# CYP89A9, Cytochrome P450 89A9, Arabidopsis thaliana [Q9SRQ1]

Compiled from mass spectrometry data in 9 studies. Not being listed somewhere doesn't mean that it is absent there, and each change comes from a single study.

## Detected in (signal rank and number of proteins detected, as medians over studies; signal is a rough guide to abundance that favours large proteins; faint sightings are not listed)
  seed [#1400 of 7800 (1 study)]
  dry seed [#1300 of 2800 (1 study)]
  leaf epidermis (Arabidopsis thaliana with Fusarium graminearum) [#2200 of 3600 (1 study)]
  whole plant [#3500 of 5500 (2 studies, 3200 to 3700)]

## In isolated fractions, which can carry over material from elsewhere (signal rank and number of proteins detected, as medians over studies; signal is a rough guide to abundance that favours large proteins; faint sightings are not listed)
  seed, polysomes [#550 of 5300 (1 study)]
  seed, monosomes [#1000 of 6300 (1 study)]

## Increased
  leaves of 28-day-old Arabidopsis thaliana plants | pNHP1 line vs wild type | 5.2× (n=3)
  leaves of 28-day-old Arabidopsis thaliana plants | pNHP2 line vs wild type | 5.3× (n=3)
  rosette leaves of 7-week-old Arabidopsis thaliana Col-0 plants grown in short days | gnat7 knockout vs wild type | 1.7× (n=4)
  seeds of Arabidopsis thaliana accession Cvi-0 vs seeds of Arabidopsis thaliana accession Col-0 | Cvi-0 vs Col-0, imbibed seeds, monosomal fraction | 8.8× (n=3)
  seeds of Arabidopsis thaliana accession Cvi-0 vs seeds of Arabidopsis thaliana accession Col-0 | Cvi-0 vs Col-0, imbibed seeds, polysomal fraction | 3.7× (n=3)
  Arabidopsis thaliana Col-0 plants | carbon starvation vs control with carbon | 1.5× (n=4)
  Arabidopsis thaliana Col-0 plants | nitrogen starvation vs control with nitrogen | 2× (n=4)
  Arabidopsis thaliana plants | carbon starvation vs control with carbon, in atg5 knockout | 2.7× (n=4)
  Arabidopsis thaliana plants | nitrogen starvation vs control with nitrogen, in atg5 knockout | 3.6× (n=4); this study has 4 more such comparisons

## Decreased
  seeds of Arabidopsis thaliana accession Col-0 | imbibed (48 h) vs after-ripened seeds, monosomal fraction | 10× (n=3)
  seeds of Arabidopsis thaliana accession Col-0 | imbibed (48 h) vs freshly harvested seeds, polysomal fraction | 5.8× (n=3)

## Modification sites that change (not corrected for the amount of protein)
  K421 ubiquitination (K-ε-GG) (Q9SRQ1): 10-day-old Arabidopsis thaliana seedlings | dexamethasone (10 µM, 6 h, VND7 induction) vs mock, in VND7-VP16-GR line | 3.6× higher (n=4)